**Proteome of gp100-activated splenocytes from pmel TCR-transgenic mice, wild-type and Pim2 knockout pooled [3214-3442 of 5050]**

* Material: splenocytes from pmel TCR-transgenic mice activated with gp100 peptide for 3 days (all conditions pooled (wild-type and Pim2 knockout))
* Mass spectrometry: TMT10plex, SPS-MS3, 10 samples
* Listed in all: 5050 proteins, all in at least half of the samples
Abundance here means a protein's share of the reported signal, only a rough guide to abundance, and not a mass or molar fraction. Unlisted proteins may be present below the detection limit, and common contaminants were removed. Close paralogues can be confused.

Bag2 (BAG family molecular chaperone regulator 2) [Q91YN9]: 13 ppm; Med8 (Mediator of RNA polymerase II transcription subunit 8) [Q9D7W5]: 13 ppm; Lactb (Serine beta-lactamase-like protein LACTB, mitochondrial) [Q9EP89]: 13 ppm; Thoc3 (THO complex subunit 3) [Q8VE80]: 13 ppm; Atg16l1 (Autophagy-related protein 16-1) [Q8C0J2]: 13 ppm; Trappc12 (Trafficking protein particle complex subunit 12) [Q8K2L8]: 13 ppm; Brd7 (Bromodomain-containing protein 7) [O88665]: 13 ppm; Ercc3 (General transcription and DNA repair factor IIH helicase/translocase subunit XPB) [P49135]: 13 ppm; Acap2 (Arf-GAP with coiled-coil, ANK repeat and PH domain-containing protein 2) [Q6ZQK5]: 13 ppm; Cstf2t (Cleavage stimulation factor subunit 2 tau variant) [Q8C7E9]: 13 ppm; Dpcd (Protein DPCD) [Q8BPA8]: 13 ppm; Prkab1 (5'-AMP-activated protein kinase subunit beta-1) [Q9R078]: 13 ppm; Tut1 (Speckle targeted PIP5K1A-regulated poly(A) polymerase) [Q8R3F9]: 13 ppm; Shfl (Shiftless antiviral inhibitor of ribosomal frameshifting protein homolog) [Q8CAK3]: 13 ppm; Pum1 (Pumilio homolog 1) [Q80U78]: 13 ppm; Pdcd2 (Programmed cell death protein 2) [P46718]: 13 ppm; Trmt10c (tRNA methyltransferase 10 homolog C) [Q3UFY8]: 13 ppm; Itpr3 (Inositol 1,4,5-trisphosphate-gated calcium channel ITPR3) [P70227]: 13 ppm; Dennd10 (DENN domain-containing protein 10) [Q9D8N2]: 13 ppm; Rbmx2 (RNA-binding motif protein, X-linked 2) [Q8R0F5]: 13 ppm; Kpna6 (Importin subunit alpha-7) [O35345]: 13 ppm; Rtn4 (Reticulon-4) [Q99P72]: 13 ppm; Ctla2b (Protein CTLA-2-beta) [P12400]: 13 ppm; Qsox2 (Sulfhydryl oxidase 2) [Q3TMX7]: 13 ppm; Smc5 (Structural maintenance of chromosomes protein 5) [Q8CG46]: 13 ppm; Arl6 (ADP-ribosylation factor-like protein 6) [O88848]: 13 ppm; Bcl2l13 (Bcl-2-like protein 13) [P59017]: 13 ppm; B4galt5 (Beta-1,4-galactosyltransferase 5) [Q9JMK0]: 13 ppm; Gigyf1 (GRB10-interacting GYF protein 1) [Q99MR1]: 13 ppm; Haus3 (HAUS augmin-like complex subunit 3) [Q8QZX2]: 13 ppm.
Plekho2 (Pleckstrin homology domain-containing family O member 2) [Q8K124]: 13 ppm; Tbcel (Tubulin-specific chaperone cofactor E-like protein) [Q8C5W3]: 13 ppm; Pole (DNA polymerase epsilon catalytic subunit A) [Q9WVF7]: 13 ppm; Gfer (FAD-linked sulfhydryl oxidase ALR) [P56213]: 13 ppm; Thg1l (Probable tRNA(His) guanylyltransferase) [Q9CY52]: 13 ppm; Vrk3 (Serine/threonine-protein kinase VRK3) [Q8K3G5]: 13 ppm; Cd2bp2 (CD2 antigen cytoplasmic tail-binding protein 2) [Q9CWK3]: 13 ppm; Ublcp1 (Ubiquitin-like domain-containing CTD phosphatase 1) [Q8BGR9]: 13 ppm; Cmah (Cytidine monophosphate-N-acetylneuraminic acid hydroxylase) [Q61419]: 13 ppm; Plscr1 (Phospholipid scramblase 1) [Q9JJ00]: 13 ppm; Clptm1 (Putative lipid scramblase CLPTM1) [Q8VBZ3]: 13 ppm; Cacna1s (Voltage-dependent L-type calcium channel subunit alpha-1S) [Q02789]: 13 ppm; Gypc (Glycophorin-C) [Q78HU7]: 13 ppm; Rad23a (UV excision repair protein RAD23 homolog A) [P54726]: 13 ppm; Stx11 (Syntaxin-11) [Q9D3G5]: 13 ppm; Cks1b (Cyclin-dependent kinases regulatory subunit 1) [P61025]: 13 ppm; Saal1 (Protein SAAL1) [Q9D2C2]: 13 ppm; Sde2 (Splicing regulator SDE2) [Q8K1J5]: 13 ppm; Stat5b (Signal transducer and activator of transcription 5B) [P42232]: 13 ppm; Lancl1 (Glutathione S-transferase LANCL1) [O89112]: 13 ppm; Sigirr (Single Ig IL-1-related receptor) [Q9JLZ8]: 13 ppm; Pycr3 (Pyrroline-5-carboxylate reductase 3) [Q9DCC4]: 13 ppm; Rmnd5a (E3 ubiquitin-protein ligase RMND5A) [Q80YQ8]: 13 ppm; Cd28 (T-cell-specific surface glycoprotein CD28) [P31041]: 13 ppm; Rpusd2 (Pseudouridylate synthase RPUSD2) [Q149F1]: 13 ppm; Ttf1 (Transcription termination factor 1) [Q62187]: 13 ppm; Pin4 (Peptidyl-prolyl cis-trans isomerase NIMA-interacting 4) [Q9CWW6]: 13 ppm; Mettl2 (tRNA N(3)-cytidine methyltransferase METTL2) [Q8BMK1]: 13 ppm; Ddx24 (ATP-dependent RNA helicase DDX24) [Q9ESV0]: 13 ppm; Sec11c (Signal peptidase complex catalytic subunit SEC11C) [Q9D8V7]: 13 ppm.
Osgep (tRNA N6-adenosine threonylcarbamoyltransferase) [Q8BWU5]: 13 ppm; Hsd17b8 ((3R)-3-hydroxyacyl-CoA dehydrogenase) [P50171]: 13 ppm; Ndufa4 (Cytochrome c oxidase subunit NDUFA4) [Q62425]: 13 ppm; Vps4a (Vacuolar protein sorting-associated protein 4A) [Q8VEJ9]: 12 ppm; Angel2 (Protein angel homolog 2) [Q8K1C0]: 12 ppm; Ccnb1 (G2/mitotic-specific cyclin-B1) [P24860]: 12 ppm; Scamp2 (Secretory carrier-associated membrane protein 2) [Q9ERN0]: 12 ppm; Ehbp1l1 (EH domain-binding protein 1-like protein 1) [Q99MS7]: 12 ppm; Nfatc1 (Nuclear factor of activated T-cells, cytoplasmic 1) [O88942]: 12 ppm; Thap12 (52 kDa repressor of the inhibitor of the protein kinase) [Q9CUX1]: 12 ppm; Acss1 (Acetyl-coenzyme A synthetase 2-like, mitochondrial) [Q99NB1]: 12 ppm; Sec61b (Protein transport protein Sec61 subunit beta) [Q9CQS8]: 12 ppm; Auh (Methylglutaconyl-CoA hydratase, mitochondrial) [Q9JLZ3]: 12 ppm; Tle3 (Transducin-like enhancer protein 3) [Q08122]: 12 ppm; Mis12 (Protein MIS12 homolog) [Q9CY25]: 12 ppm; Rab5b (Ras-related protein Rab-5B) [P61021]: 12 ppm; Surf2 (Surfeit locus protein 2) [P09926]: 12 ppm; Mrpl43 (Large ribosomal subunit protein mL43) [Q99N89]: 12 ppm; Mapkapk3 (MAP kinase-activated protein kinase 3) [Q3UMW7]: 12 ppm; Psmg3 (Proteasome assembly chaperone 3) [Q9CZH3]: 12 ppm; Cdk9 (Cyclin-dependent kinase 9) [Q99J95]: 12 ppm; Ccdc93 (Coiled-coil domain-containing protein 93) [Q7TQK5]: 12 ppm; Sh2d3c (SH2 domain-containing protein 3C) [Q9QZS8]: 12 ppm; DSCC1 (Sister chromatid cohesion protein DCC1) [Q14AI0]: 12 ppm; Tma16 (Translation machinery-associated protein 16) [Q9CR02]: 12 ppm; Flad1 (FAD synthase) [Q8R123]: 12 ppm; Usp3 (Ubiquitin carboxyl-terminal hydrolase 3) [Q91W36]: 12 ppm; Wdr44 (WD repeat-containing protein 44) [Q6NVE8]: 12 ppm; Dvl2 (Segment polarity protein dishevelled homolog DVL-2) [Q60838]: 12 ppm; Znf326 (DBIRD complex subunit ZNF326) [O88291]: 12 ppm.
Smyd3 (Histone-lysine N-methyltransferase SMYD3) [Q9CWR2]: 12 ppm; Fastkd2 (FAST kinase domain-containing protein 2, mitochondrial) [Q922E6]: 12 ppm; Rsrc1 (Serine/Arginine-related protein 53) [Q9DBU6]: 12 ppm; Daxx (Death domain-associated protein 6) [O35613]: 12 ppm; Aamdc (Mth938 domain-containing protein) [Q8R0P4]: 12 ppm; Ubl5 (Ubiquitin-like protein 5) [Q9EPV8]: 12 ppm; Akr1e2 (1,5-anhydro-D-fructose reductase) [Q9DCT1]: 12 ppm; Serinc3 (Serine incorporator 3) [Q9QZI9]: 12 ppm; Sel1l (Protein sel-1 homolog 1) [Q9Z2G6]: 12 ppm; Scfd2 (Sec1 family domain-containing protein 2) [Q8BTY8]: 12 ppm; Casc3 (Protein CASC3) [Q8K3W3]: 12 ppm; Map2k4 (Dual specificity mitogen-activated protein kinase kinase 4) [P47809]: 12 ppm; P01881 (Ig delta chain C region secreted form): 12 ppm; Mob4 (MOB-like protein phocein) [Q6PEB6]: 12 ppm; Fnta (Protein farnesyltransferase/geranylgeranyltransferase type-1 subunit alpha) [Q61239]: 12 ppm; Rbbp9 (Serine hydrolase RBBP9) [O88851]: 12 ppm; Mrps11 (Small ribosomal subunit protein uS11m) [Q9DCA2]: 12 ppm; Aim2 (Interferon-inducible protein AIM2) [Q91VJ1]: 12 ppm; Otud6b (Deubiquitinase OTUD6B) [Q8K2H2]: 12 ppm; Trim32 (E3 ubiquitin-protein ligase TRIM32) [Q8CH72]: 12 ppm; Exosc5 (Exosome complex component RRP46) [Q9CRA8]: 12 ppm; Fbxo3 (F-box only protein 3) [Q9DC63]: 12 ppm; Casp7 (Caspase-7) [P97864]: 12 ppm; Lamtor5 (Ragulator complex protein LAMTOR5) [Q9D1L9]: 12 ppm; Clec2d/Clec2g (C-type lectin domain family 2 member D) [Q91V08]: 12 ppm; Mettl14 (N(6)-adenosine-methyltransferase non-catalytic subunit METTL14) [Q3UIK4]: 12 ppm; Mapre2 (Microtubule-associated protein RP/EB family member 2) [Q8R001]: 12 ppm; Sirt1 (NAD-dependent protein deacetylase sirtuin-1) [Q923E4]: 12 ppm; Pithd1 (PITH domain-containing protein 1) [Q8BWR2]: 12 ppm; Fgd3 (FYVE, RhoGEF and PH domain-containing protein 3) [O88842]: 12 ppm.
Scly (Selenocysteine lyase) [Q9JLI6]: 12 ppm; Utp3 (Something about silencing protein 10) [Q9JI13]: 12 ppm; Med24 (Mediator of RNA polymerase II transcription subunit 24) [Q99K74]: 12 ppm; Slc25a22 (Mitochondrial glutamate carrier 1) [Q9D6M3]: 12 ppm; Dennd1c (DENN domain-containing protein 1C) [Q8CFK6]: 12 ppm; Mrpl19 (Large ribosomal subunit protein bL19m) [Q9D338]: 12 ppm; Pip4k2b (Phosphatidylinositol 5-phosphate 4-kinase type-2 beta) [Q80XI4]: 12 ppm; Commd4 (COMM domain-containing protein 4) [Q9CQ02]: 12 ppm; Urm1 (Ubiquitin-related modifier 1) [Q9D2P4]: 12 ppm; Lmf2 (Lipase maturation factor 2) [Q8C3X8]: 12 ppm; Mvb12a (Multivesicular body subunit 12A) [Q78HU3]: 12 ppm; Ints7 (Integrator complex subunit 7) [Q7TQK1]: 12 ppm; Dus3l (tRNA-dihydrouridine(47) synthase [NAD(P)(+)]-like) [Q91XI1]: 12 ppm; Brox (BRO1 domain-containing protein BROX) [Q8K2Q7]: 12 ppm; Suv39h1 (Histone-lysine N-methyltransferase SUV39H1) [O54864]: 12 ppm; Osbpl11 (Oxysterol-binding protein-related protein 11) [Q8CI95]: 12 ppm; Ncoa7 (Nuclear receptor coactivator 7) [Q6DFV7]: 11 ppm; Dapl1 (Death-associated protein-like 1) [Q9D757]: 11 ppm; Sptlc2 (Serine palmitoyltransferase 2) [P97363]: 11 ppm; Itga6 (Integrin alpha-6) [Q61739]: 11 ppm; Fam3c (Protein FAM3C) [Q91VU0]: 11 ppm; Paxip1 (PAX-interacting protein 1) [Q6NZQ4]: 11 ppm; Ube2e1 (Ubiquitin-conjugating enzyme E2 E1) [P52482]: 11 ppm; Rtn3 (Reticulon-3) [Q9ES97]: 11 ppm; Cnot11 (CCR4-NOT transcription complex subunit 11) [Q9CWN7]: 11 ppm; Srek1ip1 (Protein SREK1IP1) [Q4V9W2]: 11 ppm; Zc3h12d (Probable ribonuclease ZC3H12D) [Q8BIY3]: 11 ppm; Cfap20 (Cilia- and flagella-associated protein 20) [Q8BTU1]: 11 ppm; Nsun5 (28S rRNA (cytosine-C(5))-methyltransferase) [Q8K4F6]: 11 ppm; Atg12 (Ubiquitin-like protein ATG12) [Q9CQY1]: 11 ppm.
Dnajc19 (Mitochondrial import inner membrane translocase subunit TIM14) [Q9CQV7]: 11 ppm; Tia1 (Cytotoxic granule associated RNA binding protein TIA1) [P52912]: 11 ppm; Ube3c (Ubiquitin-protein ligase E3C) [Q80U95]: 11 ppm; Abraxas2 (BRISC complex subunit Abraxas 2) [Q3TCJ1]: 11 ppm; Coq3 (Ubiquinone biosynthesis O-methyltransferase, mitochondrial) [Q8BMS4]: 11 ppm; Exosc8 (Exosome complex component RRP43) [Q9D753]: 11 ppm; Dars2 (Aspartate--tRNA ligase, mitochondrial) [Q8BIP0]: 11 ppm; Wdr73 (Integrator complex assembly factor WDR73) [Q9CWR1]: 11 ppm; Ly6c2/Ly6c1 (Lymphocyte antigen 6C2) [P0CW03]: 11 ppm; Znf281 (Zinc finger protein 281) [Q99LI5]: 11 ppm; Ldah (Lipid droplet-associated hydrolase) [Q8BVA5]: 11 ppm; Pask (PAS domain-containing serine/threonine-protein kinase) [Q8CEE6]: 11 ppm; Wdr91 (WD repeat-containing protein 91) [Q7TMQ7]: 11 ppm; Entpd5 (Ectonucleoside triphosphate diphosphohydrolase 5) [Q9WUZ9]: 11 ppm; Clk3 (Dual specificity protein kinase CLK3) [O35492]: 11 ppm; Lrch4 (Leucine-rich repeat and calponin homology domain-containing protein 4) [Q921G6]: 11 ppm; Abcd3 (ATP-binding cassette sub-family D member 3) [P55096]: 11 ppm; Jak1 (Tyrosine-protein kinase JAK1) [P52332]: 11 ppm; Golph3l (Golgi phosphoprotein 3-like) [Q8R088]: 11 ppm; Rrp8 (Ribosomal RNA-processing protein 8) [Q9DB85]: 11 ppm; Ndufb5 (NADH dehydrogenase [ubiquinone] 1 beta subcomplex subunit 5, mitochondrial) [Q9CQH3]: 11 ppm; Tlk2 (Serine/threonine-protein kinase tousled-like 2) [O55047]: 11 ppm; Ddx59 (Probable ATP-dependent RNA helicase DDX59) [Q9DBN9]: 11 ppm; Ndufb10 (NADH dehydrogenase [ubiquinone] 1 beta subcomplex subunit 10) [Q9DCS9]: 11 ppm; Mrpl18 (Large ribosomal subunit protein uL18m) [Q9CQL5]: 11 ppm; Ints15 (Integrator complex subunit 15) [Q8BGA7]: 11 ppm; Ube2c (Ubiquitin-conjugating enzyme E2 C) [Q9D1C1]: 11 ppm; Slc39a7 (Zinc transporter SLC39A7) [Q31125]: 11 ppm; Ndufaf4 (NADH dehydrogenase [ubiquinone] 1 alpha subcomplex assembly factor 4) [Q9D1H6]: 11 ppm; Cux1 (Protein CASP) [P70403]: 11 ppm.
Trex1 (Three-prime repair exonuclease 1) [Q91XB0]: 11 ppm; Nufip2 (FMR1-interacting protein NUFIP2) [Q5F2E7]: 11 ppm; Man1b1 (Endoplasmic reticulum mannosyl-oligosaccharide 1,2-alpha-mannosidase) [A2AJ15]: 11 ppm; Pde2a (cGMP-dependent 3',5'-cyclic phosphodiesterase) [Q922S4]: 11 ppm; Dennd4b (DENN domain-containing protein 4B) [Q3U1Y4]: 11 ppm; Map7d1 (MAP7 domain-containing protein 1) [A2AJI0]: 11 ppm; Paip1 (Polyadenylate-binding protein-interacting protein 1) [Q8VE62]: 11 ppm; Tamm41 (Phosphatidate cytidylyltransferase, mitochondrial) [Q3TUH1]: 11 ppm; Cdc27 (Cell division cycle protein 27 homolog) [A2A6Q5]: 11 ppm; Carnmt1 (Carnosine N-methyltransferase) [Q80UY1]: 11 ppm; Commd5 (COMM domain-containing protein 5) [Q8R395]: 11 ppm; Cmpk2 (UMP-CMP kinase 2, mitochondrial) [Q3U5Q7]: 11 ppm; Twf1 (Twinfilin-1) [Q91YR1]: 11 ppm; Dcaf5 (DDB1- and CUL4-associated factor 5) [Q80T85]: 11 ppm; Znf830 (Zinc finger protein 830) [Q8R1N0]: 11 ppm; Mrps28 (Small ribosomal subunit protein bS1m) [Q9CY16]: 11 ppm; Rpap1 (RNA polymerase II-associated protein 1) [Q80TE0]: 11 ppm; Itfg2 (KICSTOR complex protein ITFG2) [Q91WI7]: 11 ppm; Arl6ip4 (ADP-ribosylation factor-like protein 6-interacting protein 4) [Q9JM93]: 11 ppm; Polr3b (DNA-directed RNA polymerase III subunit RPC2) [P59470]: 11 ppm; Mlf2 (Myeloid leukemia factor 2) [Q99KX1]: 11 ppm; Ddx41 (Probable ATP-dependent RNA helicase DDX41) [Q91VN6]: 11 ppm; Trmt1l (tRNA (guanine(27)-N(2))-dimethyltransferase) [A2RSY6]: 11 ppm; Jak3 (Tyrosine-protein kinase JAK3) [Q62137]: 11 ppm; Ntaq1 (Protein N-terminal glutamine amidohydrolase) [Q80WB5]: 11 ppm; Pclaf (PCNA-associated factor) [Q9CQX4]: 11 ppm; Phf20 (PHD finger protein 20) [Q8BLG0]: 11 ppm; P4ha2 (Prolyl 4-hydroxylase subunit alpha-2) [Q60716]: 11 ppm; Prkcd (Protein kinase C delta type) [P28867]: 11 ppm; Ppp2r5e (Serine/threonine-protein phosphatase 2A 56 kDa regulatory subunit epsilon isoform) [Q61151]: 11 ppm.
Pecam1 (Platelet endothelial cell adhesion molecule) [Q08481]: 11 ppm; Cnot8 (CCR4-NOT transcription complex subunit 8) [Q9D8X5]: 11 ppm; Fuca2 (Plasma alpha-L-fucosidase) [Q99KR8]: 11 ppm; Brd9 (Bromodomain-containing protein 9) [Q3UQU0]: 11 ppm; H1-1 (Histone H1.1) [P43275]: 11 ppm; Timm10b (Mitochondrial import inner membrane translocase subunit Tim10 B) [Q9WV96]: 11 ppm; Dis3l (DIS3-like exonuclease 1) [Q8C0S1]: 10 ppm; Nfyb (Nuclear transcription factor Y subunit beta) [P63139]: 10 ppm; Scrn2 (Secernin-2) [Q8VCA8]: 10 ppm; Bcl2 (Apoptosis regulator Bcl-2) [P10417]: 10 ppm; Man1a1 (Mannosyl-oligosaccharide 1,2-alpha-mannosidase IA) [P45700]: 10 ppm; Eny2 (Transcription and mRNA export factor ENY2) [Q9JIX0]: 10 ppm; Zfpm1 (Zinc finger protein ZFPM1) [O35615]: 10 ppm; Flot2 (Flotillin-2) [Q60634]: 10 ppm; Gclm (Glutamate--cysteine ligase regulatory subunit) [O09172]: 10 ppm; Tprg1l (Tumor protein p63-regulated gene 1-like protein) [Q9DBS2]: 10 ppm; Arid3a (AT-rich interactive domain-containing protein 3A) [Q62431]: 10 ppm; Tubgcp3 (Gamma-tubulin complex component 3) [P58854]: 10 ppm; Hmmr (Hyaluronan mediated motility receptor) [Q00547]: 10 ppm.